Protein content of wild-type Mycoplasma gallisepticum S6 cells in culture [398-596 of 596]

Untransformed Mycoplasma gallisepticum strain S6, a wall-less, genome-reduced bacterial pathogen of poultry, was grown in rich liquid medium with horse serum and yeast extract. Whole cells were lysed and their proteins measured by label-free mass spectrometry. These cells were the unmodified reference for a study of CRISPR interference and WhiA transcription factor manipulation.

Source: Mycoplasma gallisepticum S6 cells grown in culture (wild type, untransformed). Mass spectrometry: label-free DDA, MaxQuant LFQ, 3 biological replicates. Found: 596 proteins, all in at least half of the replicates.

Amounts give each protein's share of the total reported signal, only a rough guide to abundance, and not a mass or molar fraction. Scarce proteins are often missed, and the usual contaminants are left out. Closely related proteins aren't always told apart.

rank	gene_name	description	share (ppm)	found_in
398	GCW_03845	Uncharacterized protein	200	3/3
399	dnaJ_5	Molecular chaperone DnaJ	200	3/3
400	tatD	TatD like protein	200	3/3
401	ksgA	Ribosomal RNA small subunit methyltransferase A	200	3/3
402	GCW_02370	Phage abortive infection protein	200	3/3
403	GCW_03800	Peptidase S8	190	3/3
404	cdd	Cytidine deaminase	190	3/3
405	yidC	Preprotein translocase subunit YidC	190	3/3
406	GCW_02650	Uncharacterized protein	190	3/3
407	trmE	tRNA modification GTPase MnmE	190	3/3
408	acpP	Acyl carrier protein	190	3/3
409	GCW_03685	DUF31 domain-containing protein	190	3/3
410	secE	Preprotein translocase subunit SecE	180	3/3
411	ysxC	Probable GTP-binding protein EngB	180	3/3
412	GCW_01025	Uncharacterized protein	170	3/3
413	holB	DNA polymerase III subunit delta	170	3/3
414	folA	Bifunctional protein deoxycytidylate deaminase and dihydrofolate reductase	170	3/3
415	GCW_03335	Variably expressed lipoprotein and hemagglutinin(VlhA) family protein	170	3/3
416	GCW_02160	Uncharacterized protein	170	3/3
417	GCW_00725	Probable transcriptional regulatory protein GCW_00725	160	3/3
418	GCW_00595	Serine protease	160	3/3
419	GCW_01430	Sugar ABC transporter ATP-binding protein	160	3/3
420	plsX	Phosphate acyltransferase	160	3/3
421	hsdR	Type I restriction enzyme R Protein	160	3/3
422	GCW_03605	MFS transporter	160	3/3
423	GCW_00650	Uncharacterized protein	150	3/3
424	cspR	Putative tRNA (cytidine(34)-2-O)-methyltransferase	150	3/3
425	coaE	Dephospho-CoA kinase	150	3/3
426	mraZ	Transcriptional regulator MraZ	150	3/3
427	udk	Uridine kinase	150	3/3
428	GCW_01755	Phosphatidylglycerol lysyltransferase C-terminal domain-containing protein	150	3/3
429	GCW_01850	Uncharacterized protein	150	3/3
430	GCW_00465	DNA polymerase III PolC domain protein	150	3/3
431	dnaJ	Molecular chaperone DnaJ	140	3/3
432	GCW_02830	YqaJ-like viral recombinase domain protein	140	3/3
433	GCW_03370	VlhA.3.06 variable lipoprotein family protein	140	3/3
434	ugpE	ABC transporter permease	140	3/3
435	lgt	Phosphatidylglycerol--prolipoprotein diacylglyceryl transferase	130	3/3
436	GCW_01520	M42 glutamyl-aminopeptidase family protein	130	3/3
437	yqeH	Ribosome biogenesis GTPase YqeH	130	3/3
438	csdB	Cysteine desulfurase	130	3/3
439	GCW_02835	N-acetyltransferase domain-containing protein	130	3/3
440	spoU	rRNA methyltransferase	130	3/3
441	disA	Diadenylate cyclase	130	3/3
442	GCW_02110	ABC transporter permease	130	3/3
443	GCW_01405	Uncharacterized protein	130	3/3
444	GCW_02290	Uncharacterized protein	130	3/3
445	fldA	Flavodoxin	130	3/3
446	GCW_01490	ABC transporter permease, FtsX superfamily	120	3/3
447	recR	Recombination protein RecR	120	3/3
448	GCW_03775	Uncharacterized protein	120	3/3
449	GCW_03585	Serine/threonine protein kinase	120	3/3
450	GCW_02340	Uncharacterized protein	120	3/3
451	rpe	Ribulose-phosphate 3-epimerase	120	3/3
452	GCW_01600	Nitrogen fixation protein NifU	120	3/3
453	rarA	Recombination AAA ATPase RarA	120	3/3
454	GCW_02180	NGG1p interacting factor 3	120	3/3
455	GCW_00585	Serine protease	120	3/3
456	trmD	tRNA (guanine-N(1)-)-methyltransferase	120	3/3
457	lspA	Lipoprotein signal peptidase	120	3/3
458	era	GTPase Era	120	3/3
459	GCW_01155	VlhA.1.01 variable lipoprotein family protein	120	3/3
460	thiI	Probable tRNA sulfurtransferase	120	3/3
461	GCW_00545	ABC transporter	120	3/3
462	mscL	Large conductance mechanosensitive channel protein MscL	110	3/3
463	dnaJ_4	Molecular chaperone DnaJ	110	3/3
464	GCW_03865	DUF308 domain-containing protein	110	3/3
465	GCW_01420	IgG-blocking protein M	110	3/3
466	GCW_00555	Aromatic cluster surface protein	110	3/3
467	atpC	ATP synthase epsilon chain	110	3/3
468	miaA	tRNA dimethylallyltransferase	100	3/3
469	GCW_91756	Uncharacterized protein	100	3/3
470	GCW_00690	Peptidase U32	99	3/3
471	GCW_02455	VlhA.1.01 variable lipoprotein family protein	97	3/3
472	dxr	1-deoxy-D-xylulose 5-phosphate reductoisomerase	93	3/3
473	GCW_03645	Mutator family transposase	90	3/3
474	ptsG_2	PTS sugar transporter subunit IIA	90	3/3
475	GCW_03655	DUF2714 domain-containing protein	90	3/3
476	GCW_03505	DUF2179 domain-containing protein	90	3/3
477	GCW_02865	Membrane protein DUF1673	88	3/3
478	pgsA	CDP-diacylglycerol-glycerol-3-phosphate3-phosphatidyltransferase	87	3/3
479	GCW_00565	Aromatic cluster surface protein	86	3/3
480	nusB	Transcription termination factor NusB	85	3/3
481	GCW_01930	VlhA.1.01 variable lipoprotein family protein	85	3/3
482	ribF	tRNA-specific 2-thiouridylase MnmA	85	3/3
483	rluA_2	Pseudouridine synthase	84	3/3
484	GCW_00150	Putative conserved protein, contains RING Zn-finger domain	82	3/3
485	trkG	Cation transporter	82	3/3
486	GCW_03125	Haloacid dehalogenase	82	3/3
487	GCW_00145	Dihydroxyacetone kinase	82	3/3
488	GCW_00720	Uncharacterized protein	81	3/3
489	GCW_03990	M-domain IgG blocking protein	81	3/3
490	GCW_02505	Uncharacterized protein	81	3/3
491	ispD	2-C-methyl-D-erythritol 4-phosphatecytidylyltransferase	77	3/3
492	GCW_02515	Transmembrane protein	76	3/3
493	GCW_03780	rRNA methyltransferase	76	3/3
494	uvrC	UvrABC system protein C	76	3/3
495	GCW_00430	Uncharacterized protein	75	3/3
496	GCW_03160	DUF1600 domain-containing protein	75	3/3
497	hemK	Modification methylase HemK	75	3/3
498	GCW_03150	DUF1600 domain-containing protein	75	3/3
499	rnc	Ribonuclease 3	73	3/3
500	GCW_02410	VlhA.3.06 variable lipoprotein family protein	73	3/3
501	ybeY	Endoribonuclease YbeY	71	3/3
502	fur	Inorganic ion uptake regulation protein, transcription factor	70	3/3
503	GCW_01100	Uncharacterized protein	69	3/3
504	GCW_03885	M-domain IgG blocking protein	67	3/3
505	GCW_02875	ER membrane protein SH3, eukaryotic protein	67	3/3
506	manA	Mannose-6-phosphate isomerase	65	3/3
507	GCW_91202	Mycoplasma lipoprotein C-terminal domain-containing protein	63	3/3
508	potC	Spermidine/putrescine ABC transporter permease	63	3/3
509	GCW_00790	Translation factor/ribosome maturation factor	63	3/3
510	GCW_00965	Membrane protein	62	3/3
511	tmk	Thymidylate kinase	62	3/3
512	GCW_02095	DUF3196 domain-containing protein	62	3/3
513	GCW_01895	Esterase	60	3/3
514	GCW_02805	Uncharacterized protein	59	3/3
515	crmC	Cytadherence protein C	57	3/3
516	infA	Translation initiation factor IF-1	57	3/3
517	GCW_02115	ABC transporter ATP-binding protein	56	3/3
518	rnpA	Ribonuclease P protein component	56	3/3
519	mraW	Ribosomal RNA small subunit methyltransferase H	56	3/3
520	GCW_03660	ATP synthase gamma chain	55	3/3
521	rbgA	Ribosome biogenesis GTPase A	54	3/3
522	GCW_02170	Nitrogen fixation protein	54	3/3
523	GCW_03095	Amino acid permease	52	3/3
524	GCW_03945	Procyclic acidic repetitive protein (PARP), M-domain IgG blocking protein	52	3/3
525	rsgA	Small ribosomal subunit biogenesis GTPase RsgA	51	3/3
526	crmB	Cytadherence protein B	50	3/3
527	GCW_03085	Ion channel protein	49	3/3
528	GCW_00840	Uncharacterized protein	48	3/3
529	gidB	Ribosomal RNA small subunit methyltransferase G	48	3/3
530	rpmI	50S ribosomal protein L35	48	3/3
531	GCW_02770	CBS domain and DUF21 protein	47	3/3
532	rsmI	16S rRNA (Cytidine-2-O-)-methyltransferase RsmI	47	3/3
533	truB	tRNA pseudouridine synthase B	46	3/3
534	mtn	5-methylthioadenosine nucleosidase	46	3/3
535	umuC	DNA polymerase IV	45	3/3
536	GCW_03980	M-domain IgG blocking protein	45	3/3
537	GCW_03850	Uncharacterized protein	45	3/3
538	GCW_02570	Uncharacterized protein	44	3/3
539	recA	Protein RecA	44	3/3
540	GCW_03360	VlhA.1.01 variable lipoprotein family protein	43	3/3
541	GCW_00500	Protease	41	3/3
542	GCW_02150	RDD family protein	38	3/3
543	GCW_00085	Ferritin	38	3/3
544	GCW_02075	Ribosomal processing cysteine protease Prp	38	3/3
545	ylxM	UPF0122 protein GCW_01005	35	3/3
546	GCW_01580	Metal-dependent hydrolase	33	3/3
547	GCW_03835	Uncharacterized protein	33	3/3
548	GCW_03210	DNA polymerase III subunit delta	32	3/3
549	GCW_02350	XRE family transcriptional regulator	32	3/3
550	GCW_03185	Sialidase	32	3/3
551	GCW_02885	The alpha-D-phosphohexomutase superfamily protein	30	3/3
552	cas1	CRISPR-associated endonuclease Cas1	29	3/3
553	GCW_02780	Deoxyguanosine kinase	29	3/3
554	GCW_00675	Putative pre-16S rRNA nuclease	29	3/3
555	smtA	S-adenosylmethionine-dependent methyltransferases (SAM or AdoMet-MTase), class I	28	3/3
556	GCW_01255	Uncharacterized protein	26	3/3
557	GCW_02065	Multidrug ABC transporter permease	24	3/3
558	rnmV	Ribonuclease M5	23	3/3
559	GCW_01350	Membrane protein	23	3/3
560	GCW_03130	Uncharacterized protein	21	3/3
561	ugpA	ABC transporter permease	21	3/3
562	GCW_03345	VlhA.1.06 variable lipoprotein family protein	20	3/3
563	truA	tRNA pseudouridine synthase A	20	3/3
564	smpB	SsrA-binding protein	20	3/3
565	dut	Deoxyuridine 5-triphosphate nucleotidohydrolase	19	3/3
566	GCW_02535	Uncharacterized protein	19	3/3
567	GCW_03740	Uncharacterized protein	17	3/3
568	GCW_02595	Permease	16	3/3
569	hatA	High affinity transport system protein	16	3/3
570	GCW_01475	Uncharacterized protein	16	3/3
571	ruvB	Holliday junction ATP-dependent DNA helicase RuvB	15	3/3
572	atpI	ATP synthase subunit I	15	3/3
573	whiA	Probable cell division protein WhiA	13	3/3
574	pstA	Phosphate transport system permease protein PstA	13	3/3
575	GCW_02475	Uncharacterized protein	13	3/3
576	GCW_03665	Uncharacterized protein	12	3/3
577	hatB	High affinity ABC transporter ATPase HatB	12	3/3
578	GCW_03480	Esterase	12	3/3
579	GCW_02140	5-formyltetrahydrofolate cyclo-ligase	12	3/3
580	GCW_03625	Uncharacterized protein	12	3/3
581	GCW_02060	ABC transporter ATP-binding protein	11	3/3
582	mnuA	Nuclease	11	3/3
583	GCW_00525	Peptidase S8	11	3/3
584	GCW_03155	DUF1600 domain-containing protein	10	3/3
585	potB	Spermidine/putrescine ABC transporter permease	9.8	3/3
586	GCW_01500	Elongation factor G	9.7	3/3
587	GCW_00590	Membrane protein	9.1	3/3
588	GCW_01970	VlhA.5.02 variable lipoprotein family protein	9.1	3/3
589	GCW_03325	ABC transporter permease	9	3/3
590	GCW_00520	Membrane protein	8.6	3/3
591	GCW_00610	DUF448 domain-containing protein	8.4	3/3
592	GCW_03985	Procyclic acidic repetitive protein, M-domain IgG blocking protein	6.8	3/3
593	dCas9_Spyogenes		5.2	3/3
594	recO	Recombinase	5	3/3
595	GCW_01330	MATE efflux family protein	4.4	3/3
596	TetM		0.87	2/3